Proteome of primary human bronchial epithelial cells at the start of air-liquid interface culture (rows 1–264 of 3697)

Primary bronchial epithelial cells were taken from histologically normal airway regions next to resected lung tumours, expanded on collagen and grown to confluence on transwell membranes. This sample was collected at the moment of airlift (day 0), before the cells differentiate into ciliated and secretory airway epithelium. Each culture was lysed, split into a detergent-soluble fraction and an insoluble, extracellular-matrix-rich fraction, and the two were measured separately and then merged.

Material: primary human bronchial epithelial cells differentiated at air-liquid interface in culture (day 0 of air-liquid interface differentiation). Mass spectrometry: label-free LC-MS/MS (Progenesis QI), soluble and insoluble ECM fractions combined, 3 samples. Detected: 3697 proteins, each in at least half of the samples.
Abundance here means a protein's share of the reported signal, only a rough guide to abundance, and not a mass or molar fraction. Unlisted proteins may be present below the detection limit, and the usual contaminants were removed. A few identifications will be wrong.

1. KRT19 – Keratin, type I cytoskeletal 19 [P08727]: 7.4%
2. ANXA2/ANXA2P2 – Annexin A2 [P07355]: 6.2%
3. ANXA1 – Annexin A1 [P04083]: 2.4%
4. AHNAK – Neuroblast differentiation-associated protein AHNAK [Q09666]: 2.3%
5. MYOF – Myoferlin [Q9NZM1]: 2.2%
6. PLEC/DISP2 – Plectin [Q15149]: 1.8%
7. GAPDH – Glyceraldehyde-3-phosphate dehydrogenase [P04406]: 1.8%
8. KRT7 – Keratin, type II cytoskeletal 7 [P08729]: 1.6%
9. PKM/PKLR – Pyruvate kinase PKM [P14618]: 1.5%
10. KRT8/GFAP – Keratin, type II cytoskeletal 8 [P05787]: 1.5%
11. KRT18 – Keratin, type I cytoskeletal 18 [P05783]: 1.2%
12. GANAB – Neutral alpha-glucosidase AB [Q14697]: 0.91%
13. CCT7 – T-complex protein 1 subunit eta [Q99832]: 0.83%
14. ALDOA – Fructose-bisphosphate aldolase A [P04075]: 0.78%
15. S100A2 – Protein S100-A2 [P29034]: 0.72%
16. HSPA5/UTS2 – Endoplasmic reticulum chaperone BiP [P11021]: 0.64%
17. S100A11 – Protein S100-A11 [P31949]: 0.63%
18. FASN – Fatty acid synthase [P49327]: 0.59%
19. HSPA8 – Heat shock cognate 71 kDa protein [P11142]: 0.59%
20. LDHA/LDHAL6B/LDHC – L-lactate dehydrogenase A chain [P00338]: 0.59%
21. HSPD1 – 60 kDa heat shock protein, mitochondrial [P10809]: 0.57%
22. ATP5F1A – ATP synthase F(1) complex subunit alpha, mitochondrial [P25705]: 0.57%
23. HSP90B1/HSP90B2P – Endoplasmin [P14625]: 0.56%
24. VDAC1 – Non-selective voltage-gated ion channel VDAC1 [P21796]: 0.55%
25. MYH9 – Myosin-9 [P35579]: 0.55%
26. S100A6 – Protein S100-A6 [P06703]: 0.52%
27. ACTN4 – Alpha-actinin-4 [O43707]: 0.49%
28. FLNB – Filamin-B [O75369]: 0.48%
29. PPIA/PPIAL4A/PPIAL4E – Peptidyl-prolyl cis-trans isomerase A [P62937]: 0.48%
30. ENO1 – Alpha-enolase [P06733]: 0.47%
31. DSP/TMEM123 – Desmoplakin [P15924]: 0.45%
32. GSTP1 – Glutathione S-transferase P [P09211]: 0.43%
33. HSPB1 – Heat shock protein beta-1 [P04792]: 0.42%
34. HNRNPA2B1 – Heterogeneous nuclear ribonucleoproteins A2/B1 [P22626]: 0.42%
35. VDAC2 – Non-selective voltage-gated ion channel VDAC2 [P45880]: 0.42%
36. ATP5F1B – ATP synthase F(1) complex subunit beta, mitochondrial [P06576]: 0.39%
37. EEF2 – Elongation factor 2 [P13639]: 0.38%
38. TLN1 – Talin-1 [Q9Y490]: 0.37%
39. YWHAZ – 14-3-3 protein zeta/delta [P63104]: 0.37%
40. S100A10 – Protein S100-A10 [P60903]: 0.36%
41. MVP – Major vault protein [Q14764]: 0.36%
42. RPL4 – Large ribosomal subunit protein uL4 [P36578]: 0.35%
43. LDHB – L-lactate dehydrogenase B chain [P07195]: 0.34%
44. FLNA – Filamin-A [P21333]: 0.34%
45. MDH2 – Malate dehydrogenase, mitochondrial [P40926]: 0.33%
46. RPS8 – Small ribosomal subunit protein eS8 [P62241]: 0.32%
47. TPI1 – Triosephosphate isomerase [P60174]: 0.31%
48. ANXA5 – Annexin A5 [P08758]: 0.31%
49. PFN1 – Profilin-1 [P07737]: 0.3%
50. RPL7A – Large ribosomal subunit protein eL8 [P62424]: 0.3%
51. TKT/TKTL2 – Transketolase [P29401]: 0.3%
52. HSP90AA1/HSP90AA2P/HSP90AA5P/… – Heat shock protein HSP 90-alpha [P07900]: 0.3%
53. LMNA – Prelamin-A/C [P02545]: 0.28%
54. VCP – Transitional endoplasmic reticulum ATPase [P55072]: 0.28%
55. CFL1 – Cofilin-1 [P23528]: 0.27%
56. RPL18 – Large ribosomal subunit protein eL18 [Q07020]: 0.27%
57. CLTC – Clathrin heavy chain 1 [Q00610]: 0.27%
58. P4HB – Protein disulfide-isomerase [P07237]: 0.26%
59. CALR – Calreticulin [P27797]: 0.26%
60. PGK1 – Phosphoglycerate kinase 1 [P00558]: 0.25%
61. PDIA3 – Protein disulfide-isomerase A3 [P30101]: 0.25%
62. PRDX1 – Peroxiredoxin-1 [Q06830]: 0.25%
63. NPM1/CNTNAP4 – Nucleophosmin [P06748]: 0.25%
64. HNRNPU – Heterogeneous nuclear ribonucleoprotein U [Q00839]: 0.25%
65. IQGAP1 – Ras GTPase-activating-like protein IQGAP1 [P46940]: 0.25%
66. RPL3 – Large ribosomal subunit protein uL3 [P39023]: 0.24%
67. S100A14 – Protein S100-A14 [Q9HCY8]: 0.24%
68. LGALS1 – Galectin-1 [P09382]: 0.23%
69. SQOR – Sulfide:quinone oxidoreductase, mitochondrial [Q9Y6N5]: 0.22%
70. HSP90AB1/HSP90AB2P – Heat shock protein HSP 90-beta [P08238]: 0.21%
71. RPS3 – Small ribosomal subunit protein uS3 [P23396]: 0.21%
72. RPL7 – Large ribosomal subunit protein uL30 [P18124]: 0.21%
73. CTSD – Cathepsin D [P07339]: 0.2%
74. TXN – Thioredoxin [P10599]: 0.2%
75. IGFBP3 – Insulin-like growth factor-binding protein 3 [P17936]: 0.2%
76. H4C1 – Histone H4 [P62805]: 0.2%
77. ATP2A2/ATP2A1 – Sarcoplasmic/endoplasmic reticulum calcium ATPase 2 [P16615]: 0.2%
78. LGALS7 – Galectin-7 [P47929]: 0.2%
79. SERPINB5 – Serpin B5 [P36952]: 0.2%
80. KPNB1 – Importin subunit beta-1 [Q14974]: 0.2%
81. RPL6 – Large ribosomal subunit protein eL6 [Q02878]: 0.19%
82. SPTAN1 – Spectrin alpha chain, non-erythrocytic 1 [Q13813]: 0.19%
83. HSPA9 – Stress-70 protein, mitochondrial [P38646]: 0.19%
84. GLUD1/GLUD2 – Glutamate dehydrogenase 1, mitochondrial [P00367]: 0.19%
85. CANX – Calnexin [P27824]: 0.19%
86. PDIA4/ZNF830 – Protein disulfide-isomerase A4 [P13667]: 0.19%
87. PGAM1/PGAM2/PGAM4 – Phosphoglycerate mutase 1 [P18669]: 0.18%
88. COQ6 – Ubiquinone biosynthesis monooxygenase COQ6, mitochondrial [Q9Y2Z9]: 0.18%
89. RPS6 – Small ribosomal subunit protein eS6 [P62753]: 0.18%
90. RPL5 – Large ribosomal subunit protein uL18 [P46777]: 0.18%
91. RPL14 – Large ribosomal subunit protein eL14 [P50914]: 0.18%
92. ERO1A/ERO1B – ERO1-like protein alpha [Q96HE7]: 0.18%
93. RPS2 – Small ribosomal subunit protein uS5 [P15880]: 0.18%
94. ASPH – Aspartyl/asparaginyl beta-hydroxylase [Q12797]: 0.17%
95. SPTBN1/TAL1/FANCI – Spectrin beta chain, non-erythrocytic 1 [Q01082]: 0.17%
96. H3C1 – Histone H3.1 [P68431]: 0.17%
97. C3/METTL18 – Complement C3 [P01024]: 0.17%
98. HSPE1 – 10 kDa heat shock protein, mitochondrial [P61604]: 0.17%
99. YWHAQ – 14-3-3 protein theta [P27348]: 0.17%
100. ANXA3 – Annexin A3 [P12429]: 0.16%
101. PFKP – ATP-dependent 6-phosphofructokinase, platelet type [Q01813]: 0.16%
102. DYNC1H1/BRS3/TMEM86A – Cytoplasmic dynein 1 heavy chain 1 [Q14204]: 0.16%
103. ITGB1 – Integrin beta-1 [P05556]: 0.16%
104. RPS11 – Small ribosomal subunit protein uS17 [P62280]: 0.16%
105. ALDH1A3 – Retinaldehyde dehydrogenase 3 [P47895]: 0.16%
106. ACTN1 – Alpha-actinin-1 [P12814]: 0.16%
107. RPS3A – Small ribosomal subunit protein eS1 [P61247]: 0.16%
108. HNRNPK – Heterogeneous nuclear ribonucleoprotein K [P61978]: 0.16%
109. HNRNPA1/HNRNPA1L2 – Heterogeneous nuclear ribonucleoprotein A1 [P09651]: 0.15%
110. EPPK1 – Epiplakin [P58107]: 0.15%
111. PDIA6 – Protein disulfide-isomerase A6 [Q15084]: 0.15%
112. PYGB – Glycogen phosphorylase, brain form [P11216]: 0.15%
113. EEF1A1/EEF1A1P5 – Elongation factor 1-alpha 1 [P68104]: 0.15%
114. GPI/SIX5 – Glucose-6-phosphate isomerase [P06744]: 0.15%
115. RPL13 – Large ribosomal subunit protein eL13 [P26373]: 0.15%
116. RPLP0/RPLP0P6 – Large ribosomal subunit protein uL10 [P05388]: 0.15%
117. RPL27A – Large ribosomal subunit protein uL15 [P46776]: 0.15%
118. RACK1 – Small ribosomal subunit protein RACK1 [P63244]: 0.15%
119. ALDH3A1 – Aldehyde dehydrogenase, dimeric NADP-preferring [P30838]: 0.14%
120. RPS9 – Small ribosomal subunit protein uS4 [P46781]: 0.14%
121. SFN – 14-3-3 protein sigma [P31947]: 0.14%
122. RPL9 – Large ribosomal subunit protein uL6 [P32969]: 0.14%
123. CAP1 – Adenylyl cyclase-associated protein 1 [Q01518]: 0.14%
124. H2BC18/H2BC1/HIF3A – Histone H2B type 2-F [Q5QNW6]: 0.14%
125. HNRNPM – Heterogeneous nuclear ribonucleoprotein M [P52272]: 0.14%
126. RPL23 – Large ribosomal subunit protein uL14 [P62829]: 0.14%
127. EEF1G – Elongation factor 1-gamma [P26641]: 0.14%
128. RPL18A – Large ribosomal subunit protein eL20 [Q02543]: 0.14%
129. RPSA – Small ribosomal subunit protein uS2 [P08865]: 0.14%
130. RPL17 – Large ribosomal subunit protein uL22 [P18621]: 0.13%
131. JUP – Junction plakoglobin [P14923]: 0.13%
132. ACO2 – Aconitate hydratase, mitochondrial [Q99798]: 0.13%
133. INTS1 – Integrator complex subunit 1 [Q8N201]: 0.13%
134. HADHA – Trifunctional enzyme subunit alpha, mitochondrial [P40939]: 0.13%
135. NCL – Nucleolin [P19338]: 0.13%
136. SERPINB1/SERPINI2 – Leukocyte elastase inhibitor [P30740]: 0.13%
137. CCT8 – T-complex protein 1 subunit theta [P50990]: 0.13%
138. EZR – Ezrin [P15311]: 0.13%
139. ALDH1A1 – Aldehyde dehydrogenase 1A1 [P00352]: 0.12%
140. RPN1 – Dolichyl-diphosphooligosaccharide--protein glycosyltransferase subunit 1 [P04843]: 0.12%
141. ACTB/POTEKP – Actin, cytoplasmic 1 [P60709]: 0.12%
142. RPL13A/RPL13AP3 – Large ribosomal subunit protein uL13 [P40429]: 0.12%
143. RPS4X – Small ribosomal subunit protein eS4, X isoform [P62701]: 0.12%
144. RPL8 – Large ribosomal subunit protein uL2 [P62917]: 0.12%
145. YWHAE – 14-3-3 protein epsilon [P62258]: 0.12%
146. RPL10/RPL10L – Large ribosomal subunit protein uL16 [P27635]: 0.12%
147. ATP1A1 – Sodium/potassium-transporting ATPase subunit alpha-1 [P05023]: 0.12%
148. GOT2 – Aspartate aminotransferase, mitochondrial [P00505]: 0.12%
149. ANXA4 – Annexin A4 [P09525]: 0.11%
150. TUFM – Elongation factor Tu, mitochondrial [P49411]: 0.11%
151. H1-2/H1-3 – Histone H1.2 [P16403]: 0.11%
152. PPL – Periplakin [O60437]: 0.11%
153. ATP5PD – ATP synthase peripheral stalk subunit d, mitochondrial [O75947]: 0.11%
154. FABP5/FABP5P3 – Fatty acid-binding protein 5 [Q01469]: 0.11%
155. TACSTD2 – Tumor-associated calcium signal transducer 2 [P09758]: 0.11%
156. ITGB4 – Integrin beta-4 [P16144]: 0.11%
157. RPL15 – Large ribosomal subunit protein eL15 [P61313]: 0.11%
158. USO1 – General vesicular transport factor p115 [O60763]: 0.11%
159. TCP1 – T-complex protein 1 subunit alpha [P17987]: 0.11%
160. RPL27 – Large ribosomal subunit protein eL27 [P61353]: 0.11%
161. S100A16 – Protein S100-A16 [Q96FQ6]: 0.1%
162. MEGF8 – Multiple epidermal growth factor-like domains protein 8 [Q7Z7M0]: 0.1%
163. CCT3/CDO1 – T-complex protein 1 subunit gamma [P49368]: 0.1%
164. S100A8 – Protein S100-A8 [P05109]: 0.1%
165. CTNNA1/CTNNA3 – Catenin alpha-1 [P35221]: 0.1%
166. RPL12 – Large ribosomal subunit protein uL11 [P30050]: 0.1%
167. TAGLN2/TAGLN3 – Transgelin-2 [P37802]: 0.1%
168. CAPS – Calcyphosin [Q13938]: 0.1%
169. PRDX5 – Peroxiredoxin-5, mitochondrial [P30044]: 0.1%
170. CAPN1 – Calpain-1 catalytic subunit [P07384]: 0.1%
171. PPIB – Peptidyl-prolyl cis-trans isomerase B [P23284]: 0.1%
172. PGD – 6-phosphogluconate dehydrogenase, decarboxylating [P52209]: 0.1%
173. UBA1 – Ubiquitin-like modifier-activating enzyme 1 [P22314]: 0.1%
174. HNRNPL – Heterogeneous nuclear ribonucleoprotein L [P14866]: 0.1%
175. CLIC1 – Chloride intracellular channel protein 1 [O00299]: 0.099%
176. XRCC5 – X-ray repair cross-complementing protein 5 [P13010]: 0.099%
177. TEKT2 – Tektin-2 [Q9UIF3]: 0.098%
178. LRPPRC – Leucine-rich PPR motif-containing protein, mitochondrial [P42704]: 0.095%
179. CAPN2 – Calpain-2 catalytic subunit [P17655]: 0.095%
180. XRCC6/RORC – X-ray repair cross-complementing protein 6 [P12956]: 0.094%
181. ANXA11 – Annexin A11 [P50995]: 0.093%
182. HADHB – Trifunctional enzyme subunit beta, mitochondrial [P55084]: 0.093%
183. MACROH2A1 – Core histone macro-H2A.1 [O75367]: 0.092%
184. RAN – GTP-binding nuclear protein Ran [P62826]: 0.091%
185. RPL28 – Large ribosomal subunit protein eL28 [P46779]: 0.09%
186. PHB1 – Prohibitin 1 [P35232]: 0.09%
187. RRBP1 – Ribosome-binding protein 1 [Q9P2E9]: 0.089%
188. PHB2 – Prohibitin-2 [Q99623]: 0.088%
189. SLC25A3 – Solute carrier family 25 member 3 [Q00325]: 0.088%
190. RPL23A – Large ribosomal subunit protein uL23 [P62750]: 0.088%
191. ILF3 – Interleukin enhancer-binding factor 3 [Q12906]: 0.087%
192. RPL24 – Large ribosomal subunit protein eL24 [P83731]: 0.087%
193. RPS24 – Small ribosomal subunit protein eS24 [P62847]: 0.087%
194. CCT2 – T-complex protein 1 subunit beta [P78371]: 0.085%
195. SKIC3 – Superkiller complex protein 3 [Q6PGP7]: 0.084%
196. MYL6/MYL6B/MYL1 – Myosin light polypeptide 6 [P60660]: 0.083%
197. RAB7A – Ras-related protein Rab-7a [P51149]: 0.082%
198. PRKDC/ABCA4/ZNF592 – DNA-dependent protein kinase catalytic subunit [P78527]: 0.082%
199. RPL22/RPL22L1 – Large ribosomal subunit protein eL22 [P35268]: 0.081%
200. VDAC3 – Non-selective voltage-gated ion channel VDAC3 [Q9Y277]: 0.079%
201. CS – Citrate synthase, mitochondrial [O75390]: 0.079%
202. MSN – Moesin [P26038]: 0.079%
203. GAS2L2 – GAS2-like protein 2 [Q8NHY3]: 0.078%
204. PA2G4 – Proliferation-associated protein 2G4 [Q9UQ80]: 0.078%
205. S100P – Protein S100-P [P25815]: 0.078%
206. WDR1 – WD repeat-containing protein 1 [O75083]: 0.077%
207. CD44 – CD44 antigen [P16070]: 0.077%
208. ALDH2 – Aldehyde dehydrogenase, mitochondrial [P05091]: 0.077%
209. RPL19 – Large ribosomal subunit protein eL19 [P84098]: 0.076%
210. SDHA – Succinate dehydrogenase [ubiquinone] flavoprotein subunit, mitochondrial [P31040]: 0.074%
211. YBX1/YBX2 – Y-box-binding protein 1 [P67809]: 0.074%
212. HYOU1 – Hypoxia up-regulated protein 1 [Q9Y4L1]: 0.074%
213. ACTR3/ACTR3B/ACTR3C – Actin-related protein 3 [P61158]: 0.074%
214. RPL11 – Large ribosomal subunit protein uL5 [P62913]: 0.073%
215. DHX9 – ATP-dependent RNA helicase A [Q08211]: 0.073%
216. CTNND1 – Catenin delta-1 [O60716]: 0.073%
217. PREP – Prolyl endopeptidase [P48147]: 0.073%
218. GSN – Gelsolin [P06396]: 0.072%
219. FSCN1 – Fascin [Q16658]: 0.072%
220. RPS7 – Small ribosomal subunit protein eS7 [P62081]: 0.071%
221. HNRNPC/HNRNPCL2 – Heterogeneous nuclear ribonucleoproteins C1/C2 [P07910]: 0.07%
222. CKB/CKM – Creatine kinase B-type [P12277]: 0.07%
223. COPA – Coatomer subunit alpha [P53621]: 0.07%
224. VCL – Vinculin [P18206]: 0.07%
225. CEP131 – Centrosomal protein of 131 kDa [Q9UPN4]: 0.07%
226. CKAP4 – Cytoskeleton-associated protein 4 [Q07065]: 0.069%
227. BCAP31 – B-cell receptor-associated protein 31 [P51572]: 0.069%
228. RPN2 – Dolichyl-diphosphooligosaccharide--protein glycosyltransferase subunit 2 [P04844]: 0.069%
229. AGR2 – Anterior gradient protein 2 homolog [O95994]: 0.069%
230. PRDX6 – Peroxiredoxin-6 [P30041]: 0.068%
231. PARK7 – Parkinson disease protein 7 [Q99497]: 0.068%
232. GDI2 – Rab GDP dissociation inhibitor beta [P50395]: 0.068%
233. TTN/SSPOP – Titin [Q8WZ42]: 0.067%
234. RPS19 – Small ribosomal subunit protein eS19 [P39019]: 0.067%
235. SND1 – Staphylococcal nuclease domain-containing protein 1 [Q7KZF4]: 0.066%
236. EIF4A1 – Eukaryotic initiation factor 4A-I [P60842]: 0.066%
237. MIF – Macrophage migration inhibitory factor [P14174]: 0.065%
238. DHRS9 – Dehydrogenase/reductase SDR family member 9 [Q9BPW9]: 0.065%
239. RPS20 – Small ribosomal subunit protein uS10 [P60866]: 0.064%
240. H3-3A/H3-4/H3-5 – Histone H3.3 [P84243]: 0.063%
241. HSPA1A/HSPA7 – Heat shock 70 kDa protein 1A [P0DMV8]: 0.063%
242. PDLIM1 – PDZ and LIM domain protein 1 [O00151]: 0.063%
243. TBL1XR1/TBL1X/TBL1Y – F-box-like/WD repeat-containing protein TBL1XR1 [Q9BZK7]: 0.061%
244. RPL29 – Large ribosomal subunit protein eL29 [P47914]: 0.061%
245. HNRNPA3 – Heterogeneous nuclear ribonucleoprotein A3 [P51991]: 0.061%
246. C1QBP – Complement component 1 Q subcomponent-binding protein, mitochondrial [Q07021]: 0.06%
247. RPL30 – Large ribosomal subunit protein eL30 [P62888]: 0.06%
248. UQCRC2 – Cytochrome b-c1 complex subunit 2, mitochondrial [P22695]: 0.06%
249. RPL21 – Large ribosomal subunit protein eL21 [P46778]: 0.06%
250. CD59 – CD59 glycoprotein [P13987]: 0.06%
251. RPS18 – Small ribosomal subunit protein uS13 [P62269]: 0.06%
252. MARCKS – Myristoylated alanine-rich C-kinase substrate [P29966]: 0.06%
253. PDCD6IP – Programmed cell death 6-interacting protein [Q8WUM4]: 0.06%
254. ACADVL – Very long-chain specific acyl-CoA dehydrogenase, mitochondrial [P49748]: 0.059%
255. RPS12 – Small ribosomal subunit protein eS12 [P25398]: 0.059%
256. ITGA6 – Integrin alpha-6 [P23229]: 0.059%
257. MYL12B/MYL9/MYL2 – Myosin regulatory light chain 12B [O14950]: 0.059%
258. TALDO1 – Transaldolase [P37837]: 0.058%
259. ACSL3 – Fatty acid CoA ligase Acsl3 [O95573]: 0.057%
260. ACTR2 – Actin-related protein 2 [P61160]: 0.057%
261. GLUL – Glutamine synthetase [P15104]: 0.056%
262. MDH1 – Malate dehydrogenase, cytoplasmic [P40925]: 0.056%
263. IDH1 – Isocitrate dehydrogenase [NADP] cytoplasmic [O75874]: 0.056%
264. CKMT1A/CKMT2 – Creatine kinase U-type, mitochondrial [P12532]: 0.056%

The most abundant proteins are the simple-epithelial keratins 19, 7, 8 and 18, together with annexins A1 and A2, the basal-cell-associated S100A2 and other S100 proteins. This is what one expects of undifferentiated, proliferating airway epithelial cells. Glycolytic enzymes (GAPDH, PKM, ALDOA, LDHA, ENO1) and chaperones (HSPA5, HSPA8, HSPD1, HSP90B1) are also prominent.